GRX5 Monothiol glutaredoxin-5, mitochondrial, Saccharomyces cerevisiae

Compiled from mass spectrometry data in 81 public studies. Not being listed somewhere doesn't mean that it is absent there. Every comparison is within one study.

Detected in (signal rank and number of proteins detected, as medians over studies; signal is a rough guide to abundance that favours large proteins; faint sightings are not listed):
- colonies  #180 of 2500 (1 study)
- meiotic cells  #660 of 2600 (1 study)
- cultured cells  #920 of 3200 (67 studies, middle half 720 to 1200)

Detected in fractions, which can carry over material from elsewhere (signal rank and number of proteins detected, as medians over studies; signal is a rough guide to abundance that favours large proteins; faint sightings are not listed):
- cultured cells, nucleus  #220 of 3300 (1 study)
- cultured cells, 1,000 g pellet  #300 of 3900 (1 study)
- cultured cells, 3,000 g pellet  #310 of 3900 (1 study)
- cultured cells, mitochondria  #330 of 2700 (6 studies, 110 to 430)
- cultured cells, soluble fraction  #590 of 2700 (2 studies, 380 to 790)
- cultured cells, 6,000 g pellet  #770 of 4000 (1 study)

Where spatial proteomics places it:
- mitochondrion  yeast cells

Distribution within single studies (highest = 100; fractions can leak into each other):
- fractions of cultured cells: 30 kDa filter retentate 100, 50 kDa filter retentate 41, 100 kDa filter retentate 27
- fractions of cultured cells: 3,000 g pellet 100, 1,000 g pellet 93, 6,000 g pellet 26

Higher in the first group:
- Saccharomyces cerevisiae chemostat cultures at dilution rate 0.2 per hour | nitrogen limitation (C/N 50) vs carbon limitation | 2.1-fold (n=2)
- BY4741 yeast cells | NatA knockout vs wild type, both grown on glycerol | 1.6-fold (n=3)
- chromatin fraction of alpha-factor G1-arrested Saccharomyces cerevisiae cells | Zeocin vs untreated, in wild-type cells | 1.5-fold (n=3)
- Saccharomyces cerevisiae cells | 37 °C for 60 min vs 25 °C, Hsf1-depleted Msn2/4-deleted cells | 6-fold (n=3)
- Saccharomyces cerevisiae cells | Hsf1 depletion with Msn2/Msn4 deletion vs wild type, at 42 °C for 60 min | 1.6-fold (n=3)
- Saccharomyces cerevisiae anchor-away strain cells | 42 °C for 30 min vs 25 °C, control strain | 4.9-fold (n=3)
- Saccharomyces cerevisiae anchor-away strain cells | 42 °C for 30 min vs 25 °C, Hsf1-depleted Msn2/4-deleted cells | 5.2-fold (n=3)
- clarified lysate of Saccharomyces cerevisiae BY4742 cells from log-phase culture | desiccated and rehydrated soluble fraction vs total lysate | 2-fold (n=3)
- whole cells of Saccharomyces cerevisiae strain BY4741 | oleate vs glucose as carbon source | 1.7-fold (n=4)

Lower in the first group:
- Saccharomyces cerevisiae cells grown in synthetic complete glucose medium | ups1Δ vs wild type | 2.1-fold (n=4)
- haploid Saccharomyces cerevisiae cells grown in SCD medium | prior heat shock vs no heat shock, 20 h glucose starvation | 1.9-fold (n=4)
- mitochondria isolated from Saccharomyces cerevisiae YPH499 cells | 37 °C vs 23 °C in wild type | 1.6-fold (n=4)

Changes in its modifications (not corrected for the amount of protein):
- S13 phosphorylation (Q02784): Saccharomyces cerevisiae wild-type cells grown in synthetic dextrose complete medium | nitrogen starvation vs exponential growth, wild type | 3.2-fold lower (n=6)